Mus musculus Ppef1 (Serine/threonine-protein phosphatase with EF-hands 1) [O35655]

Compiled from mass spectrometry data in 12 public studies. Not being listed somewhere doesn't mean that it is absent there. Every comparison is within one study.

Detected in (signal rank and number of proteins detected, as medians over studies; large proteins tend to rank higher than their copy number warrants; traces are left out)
* sperm; rank 780 of 4200 (3 studies, 550 to 1300)
* dorsal root ganglion; rank 2700 of 7900 (3 studies, 2400 to 4000)
* thoracic aorta; rank 3400 of 7900 (1 study)
* sciatic nerve; rank 3700 of 7000 (3 studies, 1500 to 4700)
* testis; rank 4600 of 8400 (1 study)

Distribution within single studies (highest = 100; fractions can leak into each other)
* sciatic nerve 100, dorsal root ganglion 39, dorsal spinal cord 13

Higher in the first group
* spared nerve injury vs sham surgery, 7 days after, in sciatic nerve of 12-week-old female mice: 2.2× (n=6)
* spared nerve injury vs sham surgery, 7 days after, in sciatic nerve of 4-week-old female mice: 2× (n=6)
* spared nerve injury vs sham surgery, 14 days after, in sciatic nerve of 4-week-old female mice: 1.9× (n=5)
* spared nerve injury vs sham surgery, 7 days after, in sciatic nerve of 12-week-old male mice: 1.9× (n=6); this study has 2 more such comparisons

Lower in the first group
* smooth muscle Srf knockout vs Cre-negative control, in whole aorta of Srf-floxed mice treated with tamoxifen: 1.6× (n=6)
* 4F mini-oocytes (day 21) vs in vivo fully grown oocytes, in oocyte-like cells (mini-oocytes) induced in culture from mouse embryonic stem cells vs fully grown oocytes collected from ovaries of mice: 5.3× (n=3)
* 8F mini-oocytes (day 21) vs in vivo fully grown oocytes, in oocyte-like cells (mini-oocytes) induced in culture from mouse embryonic stem cells vs fully grown oocytes collected from ovaries of mice: 5.9× (n=3)

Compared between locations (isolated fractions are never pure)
* dorsal spinal cord vs dorsal root ganglia, in Mus musculus: 2.9× lower (n=6)